Mgme1 (Mitochondrial genome maintenance exonuclease 1) in Rattus norvegicus

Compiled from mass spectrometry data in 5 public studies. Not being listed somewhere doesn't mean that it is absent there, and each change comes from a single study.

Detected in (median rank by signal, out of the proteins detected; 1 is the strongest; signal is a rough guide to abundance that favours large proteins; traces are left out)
R28 cells: no. 1800 of 4200 (1 study)
INS-1 cells: no. 2900 of 5000 (1 study)
heart primordium: no. 4600 of 7200 (1 study)
INS-1E cells: no. 5500 of 10000 (1 study)

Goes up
bile acid diet (1% w/w, 10 days) vs control diet [colonic epithelial cells isolated from male Wistar Munich rats]: 1.3-fold (n=5)

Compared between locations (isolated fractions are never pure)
membrane fraction vs total lysate [Rattus norvegicus INS-1E cells]: 1.6-fold higher (n=3)